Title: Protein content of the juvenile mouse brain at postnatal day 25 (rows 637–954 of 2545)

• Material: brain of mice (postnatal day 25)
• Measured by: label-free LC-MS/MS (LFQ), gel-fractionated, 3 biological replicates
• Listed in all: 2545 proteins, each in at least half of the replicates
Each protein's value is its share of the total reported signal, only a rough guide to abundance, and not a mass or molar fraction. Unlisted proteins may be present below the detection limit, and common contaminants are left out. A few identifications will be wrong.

rank	gene	accession	protein name	amount (%)
637	Sec31a	Q3UPL0	Protein transport protein Sec31A	0.017
638	Nlgn3	Q8BYM5	Neuroligin-3	0.017
639	Epn1	Q80VP1	Epsin-1	0.017
640	Tom1l2	Q5SRX1	TOM1-like protein 2	0.017
641	Napg	Q9CWZ7	Gamma-soluble NSF attachment protein	0.017
642	Gnaq	P21279	Guanine nucleotide-binding protein G(q) subunit alpha	0.017
643	Clta	O08585	Clathrin light chain A	0.017
644	Plxnd1	Q3UH93	Plexin-D1	0.017
645	Atp5f1d	Q9D3D9	ATP synthase F(1) complex subunit delta, mitochondrial	0.017
646	Rap1gap	A2ALS5	Rap1 GTPase-activating protein 1	0.017
647	Pls3	Q99K51	Plastin-3	0.017
648	Tpr	F6ZDS4	Nucleoprotein TPR	0.016
649	Capzb	P47757	F-actin-capping protein subunit beta	0.016
650	Pebp1	P70296	Phosphatidylethanolamine-binding protein 1	0.016
651	Sdk2	Q6V4S5	Protein sidekick-2	0.016
652	Fxyd6	Q9D164	FXYD domain-containing ion transport regulator 6	0.016
653	Phyhip	Q8K0S0	Phytanoyl-CoA hydroxylase-interacting protein	0.016
654	Cpe	Q00493	Carboxypeptidase E	0.016
655	Lancl2	Q9JJK2	LanC-like protein 2	0.016
656	Sdhb	Q9CQA3	Succinate dehydrogenase [ubiquinone] iron-sulfur subunit, mitochondrial	0.016
657	Me2	Q99KE1	NAD-dependent malic enzyme, mitochondrial	0.016
658	Ppp5c	Q60676	Serine/threonine-protein phosphatase 5	0.016
659	Tpm3-rs7	D3Z2H9	Tropomyosin 3, related sequence 7	0.016
660	Syn3	Q8JZP2	Synapsin-3	0.016
661	Nptxr	Q99J85	Neuronal pentraxin receptor	0.016
662	Abi2	P62484	Abl interactor 2	0.016
663	Mapk1	P63085	Mitogen-activated protein kinase 1	0.016
664	Aldh4a1	Q8CHT0	Delta-1-pyrroline-5-carboxylate dehydrogenase, mitochondrial	0.016
665	Rab1b	Q9D1G1	Ras-related protein Rab-1B	0.016
666	Gsk3a	Q2NL51	Glycogen synthase kinase-3 alpha	0.016
667	Mtcl3	Q6NZL0	Microtubule cross-linking factor 3	0.016
668	Slc44a1	Q6X893	Choline transporter-like protein 1	0.016
669	Atp5po	Q9DB20	ATP synthase peripheral stalk subunit OSCP, mitochondrial	0.016
670	Aqp4	P55088	Aquaporin-4	0.016
671	Mink1	Q9JM52	Misshapen-like kinase 1	0.016
672	Crat	P47934	Carnitine O-acetyltransferase	0.016
673	Gpd1l	Q3ULJ0	Glycerol-3-phosphate dehydrogenase 1-like protein	0.016
674	Agpat3	Q9D517	1-acyl-sn-glycerol-3-phosphate acyltransferase gamma	0.016
675	Mtco2	P00405	Cytochrome c oxidase subunit 2	0.016
676	Wnk2	Q3UH66	Serine/threonine-protein kinase WNK2	0.016
677	Dock3	Q8CIQ7	Dedicator of cytokinesis protein 3	0.016
678	Sptbn4	E9PX29	Spectrin beta chain	0.016
679	Nln	Q91YP2	Neurolysin, mitochondrial	0.016
680	Pabpc1	P29341	Polyadenylate-binding protein 1	0.016
681	Mtch1	Q791T5	Mitochondrial carrier homolog 1	0.016
682	Wdfy3	Q6VNB8	WD repeat and FYVE domain-containing protein 3	0.016
683	Neo1	P97798	Neogenin	0.016
684	Efr3b	Q6ZQ18	Protein EFR3 homolog B	0.016
685	Klc2	O88448	Kinesin light chain 2	0.016
686	Fermt2	Q8CIB5	Fermitin family homolog 2	0.015
687	Ntrk2	P15209	BDNF/NT-3 growth factors receptor	0.015
688	Capn2	O08529	Calpain-2 catalytic subunit	0.015
689	Adgrb1	Q3UHD1	Adhesion G protein-coupled receptor B1	0.015
690	Aldh1a1	P24549	Aldehyde dehydrogenase 1A1	0.015
691	Ncan	P55066	Neurocan core protein	0.015
692	Ehd3	Q9QXY6	EH domain-containing protein 3	0.015
693	Hgs	Q99LI8	Hepatocyte growth factor-regulated tyrosine kinase substrate	0.015
694	Prkcsh	O08795	Glucosidase 2 subunit beta	0.015
695	Nlgn2	Q69ZK9	Neuroligin-2	0.015
696	Vps26b	Q8C0E2	Vacuolar protein sorting-associated protein 26B	0.015
697	Wfs1	P56695	Wolframin	0.015
698	Gfap	P03995	Glial fibrillary acidic protein	0.015
699	Prodh	Q9WU79	Proline dehydrogenase 1, mitochondrial	0.015
700	Sfxn1	Q99JR1	Sideroflexin-1	0.015
701	Cse1l	Q9ERK4	Exportin-2	0.015
702	Ttyh1	Q9D3A9	Protein tweety homolog 1	0.015
703	Cul1	Q9WTX6	Cullin-1	0.015
704	Dpp3	Q99KK7	Dipeptidyl peptidase 3	0.015
705	Eif4g1	Q6NZJ6	Eukaryotic translation initiation factor 4 gamma 1	0.015
706	Gars1	Q9CZD3	Glycine--tRNA ligase	0.015
707	Csrp1	P97315	Cysteine and glycine-rich protein 1	0.015
708	Vps51	Q3UVL4	Vacuolar protein sorting-associated protein 51 homolog	0.015
709	Cadm3	Q99N28	Cell adhesion molecule 3	0.015
710	Sfxn5	Q925N0	Sideroflexin-5	0.015
711	Dstn	Q9R0P5	Destrin	0.015
712	Tspan7	Q62283	Tetraspanin-7	0.015
713	Psmd3	P14685	26S proteasome non-ATPase regulatory subunit 3	0.015
714	Mccc2	Q3ULD5	Methylcrotonoyl-CoA carboxylase beta chain, mitochondrial	0.015
715	Capza2	P47754	F-actin-capping protein subunit alpha-2	0.014
716	Gabbr1	Q9WV18	Gamma-aminobutyric acid type B receptor subunit 1	0.014
717	Eif3a	P23116	Eukaryotic translation initiation factor 3 subunit A	0.014
718	Cul5	Q9D5V5	Cullin-5	0.014
719	Acot9	Q9R0X4	Acyl-coenzyme A thioesterase 9, mitochondrial	0.014
720	Arhgdia	Q99PT1	Rho GDP-dissociation inhibitor 1	0.014
721	Arf5	P84084	ADP-ribosylation factor 5	0.014
722	Rad23b	P54728	UV excision repair protein RAD23 homolog B	0.014
723	Dbn1	Q9QXS6	Drebrin	0.014
724	Nceh1	Q8BLF1	Neutral cholesterol ester hydrolase 1	0.014
725	Vim	P20152	Vimentin	0.014
726	Dync1i2	O88487	Cytoplasmic dynein 1 intermediate chain 2	0.014
727	Bcl2l13	P59017	Bcl-2-like protein 13	0.014
728	Emc1	Q8C7X2	ER membrane protein complex subunit 1	0.014
729	Gldc	Q91W43	Glycine dehydrogenase (decarboxylating), mitochondrial	0.014
730	Ank1	Q02357	Ankyrin-1	0.014
731	Cul2	Q9D4H8	Cullin-2	0.014
732	Cpt1a	P97742	Carnitine O-palmitoyltransferase 1, liver isoform	0.014
733	Rdx	P26043	Radixin	0.014
734	Actn1	Q7TPR4	Alpha-actinin-1	0.014
735	Akap12	Q9WTQ5	A-kinase anchor protein 12	0.014
736	Agap2	Q3UHD9	Arf-GAP with GTPase, ANK repeat and PH domain-containing protein 2	0.014
737	Taldo1	Q93092	Transaldolase	0.014
738	Psmc1	P62192	26S proteasome regulatory subunit 4	0.014
739	Map2k1	P31938	Dual specificity mitogen-activated protein kinase kinase 1	0.014
740	Snx2	Q9CWK8	Sorting nexin-2	0.014
741	Strn	O55106	Striatin	0.014
742	Slc38a3	Q9DCP2	Sodium-coupled neutral amino acid transporter 3	0.014
743	Dip2c	E9PWR4	Disco interacting protein 2 homolog C	0.014
744	Thnsl1	Q8BH55	Threonine synthase-like 1	0.014
745	Ahcy	P50247	Adenosylhomocysteinase	0.014
746	Prkaca	P05132	cAMP-dependent protein kinase catalytic subunit alpha	0.014
747	Ggt7	Q99JP7	Glutathione hydrolase 7	0.014
748	Prdx3	P20108	Thioredoxin-dependent peroxide reductase, mitochondrial	0.014
749	Golgb1	E9PVZ8	Golgin B1	0.014
750	Mical3	Q8CJ19	[F-actin]-monooxygenase MICAL3	0.014
751	Mtco1	P00397	Cytochrome c oxidase subunit 1	0.014
752	Hadhb	Q99JY0	Trifunctional enzyme subunit beta, mitochondrial	0.014
753	Chl1	P70232	Neural cell adhesion molecule L1-like protein	0.014
754	Kiaa0513	Q8R0A7	Uncharacterized protein KIAA0513	0.014
755	Trim2	Q9ESN6	Tripartite motif-containing protein 2	0.014
756	Clasp1	Q80TV8	CLIP-associating protein 1	0.014
757	Atic	Q9CWJ9	Bifunctional purine biosynthesis protein ATIC	0.014
758	Rabgap1	A2AWA9	Rab GTPase-activating protein 1	0.014
759	Acaa2	Q8BWT1	3-ketoacyl-CoA thiolase, mitochondrial	0.014
760	Agk	Q9ESW4	Acylglycerol kinase, mitochondrial	0.013
761	Gdap1	O88741	Ganglioside-induced differentiation-associated protein 1	0.013
762	Diras2	Q5PR73	GTP-binding protein Di-Ras2	0.013
763	Picalm	Q7M6Y3	Phosphatidylinositol-binding clathrin assembly protein	0.013
764	Slc27a4	Q91VE0	Long-chain fatty acid transport protein 4	0.013
765	Ahcyl2	Q68FL4	Putative adenosylhomocysteinase 3	0.013
766	Rptor	Q8K4Q0	Regulatory-associated protein of mTOR	0.013
767	Gnaz	O70443	Guanine nucleotide-binding protein G(z) subunit alpha	0.013
768	Rab3b	Q9CZT8	Ras-related protein Rab-3B	0.013
769	Rab35	Q6PHN9	Ras-related protein Rab-35	0.013
770	Ckap4	Q8BMK4	Cytoskeleton-associated protein 4	0.013
771	Flot2	Q60634	Flotillin-2	0.013
772	Arhgap1	Q5FWK3	Rho GTPase-activating protein 1	0.013
773	Abcb8	Q9CXJ4	Mitochondrial potassium channel ATP-binding subunit	0.013
774	Smap1	Q91VZ6	Stromal membrane-associated protein 1	0.013
775	Actr2	P61161	Actin-related protein 2	0.013
776	Tnks1bp1	P58871	182 kDa tankyrase-1-binding protein	0.013
777	Afdn	Q9QZQ1	Afadin	0.013
778	Rhoa/Rhoc	Q9QUI0	Transforming protein RhoA	0.013
779	Nrdc	Q8BHG1	Nardilysin	0.013
780	Abcb1a	P21447	ATP-dependent translocase ABCB1	0.013
781	Sdhc	Q9CZB0	Succinate dehydrogenase cytochrome b560 subunit, mitochondrial	0.013
782	Slc7a14	Q8BXR1	Solute carrier family 7 member 14	0.013
783	Hars1	Q61035	Histidine--tRNA ligase, cytoplasmic	0.013
784	Dync1i1	O88485	Cytoplasmic dynein 1 intermediate chain 1	0.013
785	Syt2	P46097	Synaptotagmin-2	0.013
786	Copa	Q8CIE6	Coatomer subunit alpha	0.013
787	Appl1	Q8K3H0	DCC-interacting protein 13-alpha	0.013
788	Ctbp1	O88712	C-terminal-binding protein 1	0.013
789	Ndufa9	Q9DC69	NADH dehydrogenase [ubiquinone] 1 alpha subcomplex subunit 9, mitochondrial	0.013
790	Slc2a1	P17809	Solute carrier family 2, facilitated glucose transporter member 1	0.013
791	Sod2	P09671	Superoxide dismutase [Mn], mitochondrial	0.013
792	Cd200	O54901	OX-2 membrane glycoprotein	0.013
793	Cat	P24270	Catalase	0.013
794	Cox4i1	P19783	Cytochrome c oxidase subunit 4 isoform 1, mitochondrial	0.013
795	Ntm	Q99PJ0	Neurotrimin	0.013
796	Osbp	Q3B7Z2	Oxysterol-binding protein 1	0.013
797	Rhob	P62746	Rho-related GTP-binding protein RhoB	0.013
798	Gdap1l1	Q8VE33	Ganglioside-induced differentiation-associated protein 1-like 1	0.013
799	Brsk1	Q5RJI5	Serine/threonine-protein kinase BRSK1	0.013
800	Mapre3	Q6PER3	Microtubule-associated protein RP/EB family member 3	0.012
801	Eps15l1	Q60902	Epidermal growth factor receptor substrate 15-like 1	0.012
802	Ipo5	Q8BKC5	Importin-5	0.012
803	Abcb7	Q61102	Iron-sulfur clusters transporter ABCB7, mitochondrial	0.012
804	Hcn2	O88703	Potassium/sodium hyperpolarization-activated cyclic nucleotide-gated channel 2	0.012
805	Adgrl3	Q80TS3	Adhesion G protein-coupled receptor L3	0.012
806	Iqsec1	Q8R0S2	IQ motif and SEC7 domain-containing protein 1	0.012
807	Ngef	Q8CHT1	Ephexin-1	0.012
808	Vcam1	P29533	Vascular cell adhesion protein 1	0.012
809	Rab7a	P51150	Ras-related protein Rab-7a	0.012
810	Dctn2	Q99KJ8	Dynactin subunit 2	0.012
811	Ndufa4	Q62425	Cytochrome c oxidase subunit NDUFA4	0.012
812	Prkar2a	P12367	cAMP-dependent protein kinase type II-alpha regulatory subunit	0.012
813	Exoc4	O35382	Exocyst complex component 4	0.012
814	Sec24c	G3X972	SEC24 homolog C, COPII coat complex component	0.012
815	Prex1	Q69ZK0	Phosphatidylinositol 3,4,5-trisphosphate-dependent Rac exchanger 1 protein	0.012
816	Pip4k2b	Q80XI4	Phosphatidylinositol 5-phosphate 4-kinase type-2 beta	0.012
817	Exoc8	Q6PGF7	Exocyst complex component 8	0.012
818	Msn	P26041	Moesin	0.012
819	Clu	Q06890	Clusterin	0.012
820	Micu1	Q8VCX5	Calcium uptake protein 1, mitochondrial	0.012
821	Akr1a1	Q9JII6	Aldo-keto reductase family 1 member A1	0.012
822	Slc25a1	Q8JZU2	Tricarboxylate transport protein, mitochondrial	0.012
823	Dock4	P59764	Dedicator of cytokinesis protein 4	0.012
824	Kalrn	A2CG49	Kalirin	0.012
825	Slc7a5	Q9Z127	Large neutral amino acids transporter small subunit 1	0.012
826	Hmgcs1	Q8JZK9	Hydroxymethylglutaryl-CoA synthase, cytoplasmic	0.012
827	Gapvd1	Q6PAR5	GTPase-activating protein and VPS9 domain-containing protein 1	0.012
828	Pck2	Q8BH04	Phosphoenolpyruvate carboxykinase [GTP], mitochondrial	0.012
829	Ppp1r21	Q3TDD9	Protein phosphatase 1 regulatory subunit 21	0.012
830	Scamp3	O35609	Secretory carrier-associated membrane protein 3	0.012
831	Mmut	P16332	Methylmalonyl-CoA mutase, mitochondrial	0.012
832	Flnb	Q80X90	Filamin-B	0.012
833	Etfb	Q9DCW4	Electron transfer flavoprotein subunit beta	0.011
834	Vps45	P97390	Vacuolar protein sorting-associated protein 45	0.011
835	Exoc2	Q9D4H1	Exocyst complex component 2	0.011
836	Cox5b	P19536	Cytochrome c oxidase subunit 5B, mitochondrial	0.011
837	Prdx6	O08709	Peroxiredoxin-6	0.011
838	Pde1b	Q01065	Dual specificity calcium/calmodulin-dependent 3',5'-cyclic nucleotide phosphodiesterase 1B	0.011
839	Rap1b	Q99JI6	Ras-related protein Rap-1b	0.011
840	Cnr1	P47746	Cannabinoid receptor 1	0.011
841	Iars1	Q8BU30	Isoleucine--tRNA ligase, cytoplasmic	0.011
842	Ndufs2	Q91WD5	NADH dehydrogenase [ubiquinone] iron-sulfur protein 2, mitochondrial	0.011
843	Plcg1	Q62077	1-phosphatidylinositol 4,5-bisphosphate phosphodiesterase gamma-1	0.011
844	Wars1	P32921	Tryptophan--tRNA ligase, cytoplasmic	0.011
845	Vapa	Q9WV55	Vesicle-associated membrane protein-associated protein A	0.011
846	Astn1	Q61137	Astrotactin-1	0.011
847	Rab3gap1	Q80UJ7	Rab3 GTPase-activating protein catalytic subunit	0.011
848	Plaa	P27612	Phospholipase A-2-activating protein	0.011
849	Gpd1	P13707	Glycerol-3-phosphate dehydrogenase [NAD(+)], cytoplasmic	0.011
850	Napa	Q9DB05	Alpha-soluble NSF attachment protein	0.011
851	Txnrd2	Q9JLT4	Thioredoxin reductase 2, mitochondrial	0.011
852	Shmt2	Q9CZN7	Serine hydroxymethyltransferase, mitochondrial	0.011
853	Arhgap44	Q5SSM3	Rho GTPase-activating protein 44	0.011
854	Cyp46a1	Q9WVK8	Cholesterol 24-hydroxylase	0.011
855	Usp14	Q9JMA1	Ubiquitin carboxyl-terminal hydrolase 14	0.011
856	Otub1	Q7TQI3	Ubiquitin thioesterase OTUB1	0.011
857	Nptx1	Q62443	Neuronal pentraxin-1	0.011
858	Psip1	Q99JF8	PC4 and SFRS1-interacting protein	0.011
859	Uso1	Q9Z1Z0	General vesicular transport factor p115	0.011
860	Ndufb11	O09111	NADH dehydrogenase [ubiquinone] 1 beta subcomplex subunit 11, mitochondrial	0.011
861	Slc7a8	Q9QXW9	Large neutral amino acids transporter small subunit 2	0.011
862	Fry	E9Q8I9	Protein furry homolog	0.011
863	Acadl	P51174	Long-chain specific acyl-CoA dehydrogenase, mitochondrial	0.011
864	Actr1b	Q8R5C5	Beta-centractin	0.011
865	Tenm4	Q3UHK6	Teneurin-4	0.011
866	Xpo1	Q6P5F9	Exportin-1	0.011
867	Tp53bp1	P70399	TP53-binding protein 1	0.011
868	Vcpip1	Q8CDG3	Deubiquitinating protein VCPIP1	0.011
869	Kbtbd11	Q8BNW9	Kelch repeat and BTB domain-containing protein 11	0.011
870	Abhd16a	Q9Z1Q2	Phosphatidylserine lipase ABHD16A	0.011
871	Pde1a	Q61481	Dual specificity calcium/calmodulin-dependent 3',5'-cyclic nucleotide phosphodiesterase 1A	0.011
872	Sgsm1	Q8BPQ7	Small G protein signaling modulator 1	0.011
873	Itgb1	P09055	Integrin beta-1	0.011
874	Atp13a1	Q9EPE9	Endoplasmic reticulum transmembrane helix translocase	0.011
875	Gspt1	Q8R050	Eukaryotic peptide chain release factor GTP-binding subunit ERF3A	0.011
876	Ipo7	Q9EPL8	Importin-7	0.011
877	Nectin1	Q9JKF6	Nectin-1	0.011
878	Grin1	P35438	Glutamate receptor ionotropic, NMDA 1	0.011
879	Rap1gap2	Q5SVL6	Rap1 GTPase-activating protein 2	0.011
880	Adam23	Q9R1V7	Disintegrin and metalloproteinase domain-containing protein 23	0.011
881	Llgl1	Q80Y17	Lethal(2) giant larvae protein homolog 1	0.011
882	Gripap1	Q8VD04	GRIP1-associated protein 1	0.01
883	Src	P05480	Proto-oncogene tyrosine-protein kinase Src	0.01
884	Eif4a1	P60843	Eukaryotic initiation factor 4A-I	0.01
885	Nrxn2	E9Q7X7	Neurexin-2	0.01
886	Atad3a	Q925I1	ATPase family AAA domain-containing protein 3A	0.01
887	Camk2d	Q6PHZ2	Calcium/calmodulin-dependent protein kinase type II subunit delta	0.01
888	Olfm1	O88998	Noelin	0.01
889	Ide	Q9JHR7	Insulin-degrading enzyme	0.01
890	Mcu	Q3UMR5	Calcium uniporter protein, mitochondrial	0.01
891	Cpne5	Q8JZW4	Copine-5	0.01
892	Slc30a3	P97441	Probable proton-coupled zinc antiporter SLC30A3	0.01
893	Psd3	Q2PFD7	PH and SEC7 domain-containing protein 3	0.01
894	Plcl2	Q8K394	Inactive phospholipase C-like protein 2	0.01
895	Lsamp	Q8BLK3	Limbic system-associated membrane protein	0.01
896	Snph	Q80U23	Syntaphilin	0.01
897	Akr1b1	P45376	Aldo-keto reductase family 1 member B1	0.01
898	Etfa	Q99LC5	Electron transfer flavoprotein subunit alpha, mitochondrial	0.01
899	Stx12	Q9ER00	Syntaxin-12	0.01
900	Grm7	Q68ED2	Metabotropic glutamate receptor 7	0.01
901	Rabggta	Q9JHK4	Geranylgeranyl transferase type-2 subunit alpha	0.01
902	Grk2	Q99MK8	Beta-adrenergic receptor kinase 1	0.01
903	Eif4b	Q8BGD9	Eukaryotic translation initiation factor 4B	0.01
904	G6pdx	Q00612	Glucose-6-phosphate 1-dehydrogenase X	0.01
905	Stum	Q0VBF8	Protein stum homolog	0.0099
906	Adh5	P28474	Alcohol dehydrogenase class-3	0.0099
907	Hycc2	Q8C729	Hyccin 2	0.0099
908	Dnpep	Q9Z2W0	Aspartyl aminopeptidase	0.0098
909	Dmxl1	Q6PNC0	DmX-like protein 1	0.0098
910	Hspe1	Q64433	10 kDa heat shock protein, mitochondrial	0.0098
911	Osbpl8	B9EJ86	Oxysterol-binding protein-related protein 8	0.0098
912	Dync1li2	Q6PDL0	Cytoplasmic dynein 1 light intermediate chain 2	0.0098
913	Rabep1	O35551	Rab GTPase-binding effector protein 1	0.0097
914	Dctn4	Q8CBY8	Dynactin subunit 4	0.0097
915	Gps1	Q99LD4	COP9 signalosome complex subunit 1	0.0097
916	Pcyox1	Q9CQF9	Prenylcysteine oxidase 1	0.0097
917	Lamp1	P11438	Lysosome-associated membrane glycoprotein 1	0.0096
918	Cspg4	Q8VHY0	Chondroitin sulfate proteoglycan 4	0.0096
919	Oat	P29758	Ornithine aminotransferase, mitochondrial	0.0096
920	Camsap3	Q80VC9	Calmodulin-regulated spectrin-associated protein 3	0.0096
921	Snd1	Q78PY7	Staphylococcal nuclease domain-containing protein 1	0.0095
922	Nap1l1	P28656	Nucleosome assembly protein 1-like 1	0.0095
923	Rnpep	Q8VCT3	Aminopeptidase B	0.0095
924	Gfm1	Q8K0D5	Elongation factor G, mitochondrial	0.0095
925	Dynll2	Q9D0M5	Dynein light chain 2, cytoplasmic	0.0095
926	Cdk5	P49615	Cyclin-dependent kinase 5	0.0094
927	Park7	Q99LX0	Parkinson disease protein 7 homolog	0.0094
928	Gucy1b1	O54865	Guanylate cyclase soluble subunit beta-1	0.0094
929	Pak2	Q8CIN4	Serine/threonine-protein kinase PAK 2	0.0094
930	Hcfc1	Q61191	Host cell factor 1	0.0093
931	Gk	Q64516	Glycerol kinase	0.0093
932	Psat1	Q99K85	Phosphoserine aminotransferase	0.0093
933	Osbpl1a	Q91XL9	Oxysterol-binding protein-related protein 1	0.0093
934	Gsk3b	Q9WV60	Glycogen synthase kinase-3 beta	0.0093
935	Rps3	P62908	Small ribosomal subunit protein uS3	0.0092
936	Brinp1	Q920P3	BMP/retinoic acid-inducible neural-specific protein 1	0.0092
937	Lrrc47	Q505F5	Leucine-rich repeat-containing protein 47	0.0092
938	Kcna1	P16388	Potassium voltage-gated channel subfamily A member 1	0.0092
939	Idh1	O88844	Isocitrate dehydrogenase [NADP] cytoplasmic	0.0092
940	Snx1	Q9WV80	Sorting nexin-1	0.0092
941	Rmdn3	Q3UJU9	Regulator of microtubule dynamics protein 3	0.0091
942	Pdpr	Q7TSQ8	Pyruvate dehydrogenase phosphatase regulatory subunit, mitochondrial	0.0091
943	Daam1	Q8BPM0	Disheveled-associated activator of morphogenesis 1	0.0091
944	Nos1	Q9Z0J4	Nitric oxide synthase 1	0.009
945	Nap1l4	Q78ZA7	Nucleosome assembly protein 1-like 4	0.009
946	Usp7	Q6A4J8	Ubiquitin carboxyl-terminal hydrolase 7	0.009
947	Fkbp8	O35465	Peptidyl-prolyl cis-trans isomerase FKBP8	0.009
948	Mtch2	Q791V5	Mitochondrial carrier homolog 2	0.009
949	Mpi	Q924M7	Mannose-6-phosphate isomerase	0.009
950	Hnrnpa2b1	O88569	Heterogeneous nuclear ribonucleoproteins A2/B1	0.009
951	Arhgef12	Q8R4H2	Rho guanine nucleotide exchange factor 12	0.009
952	Brsk2	Q69Z98	Serine/threonine-protein kinase BRSK2	0.0089
953	Plxnb2	B2RXS4	Plexin-B2	0.0089
954	Lamc1	P02468	Laminin subunit gamma-1	0.0089